## anon-37B-2 (Calcium load-activated calcium channel), Drosophila melanogaster

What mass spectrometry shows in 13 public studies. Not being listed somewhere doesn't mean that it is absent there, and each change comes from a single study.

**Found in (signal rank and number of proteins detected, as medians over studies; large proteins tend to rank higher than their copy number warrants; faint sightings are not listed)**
- larva: #1400 of 5100 (2 studies, 1200 to 1600)
- head: #1800 of 5300 (3 studies, 1200 to 2400)
- midgut: #1300 of 2400 (1 study)
- prepupa: #2300 of 6900 (1 study)
- testis: #2300 of 5700 (1 study)
- S2R+ cells: #2400 of 4200 (1 study)

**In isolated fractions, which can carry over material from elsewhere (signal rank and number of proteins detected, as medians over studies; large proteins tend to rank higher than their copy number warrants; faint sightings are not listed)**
- embryo, nucleus: #410 of 3600 (1 study)
- S2 cells, lipid droplets: #550 of 4100 (1 study)
- Kc167 cells, nucleus: #700 of 3600 (1 study)
- L2-4 cells, membranes: #890 of 3900 (1 study)
- L2-4 cells, final pellet: #940 of 3300 (1 study)

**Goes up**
- salm knockdown vs wild type — indirect flight muscles of adult Drosophila melanogaster — 3.7-fold (n=2)

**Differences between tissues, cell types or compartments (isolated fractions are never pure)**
- jump muscle vs flight muscle — Drosophila melanogaster — 6.6-fold higher (n=2)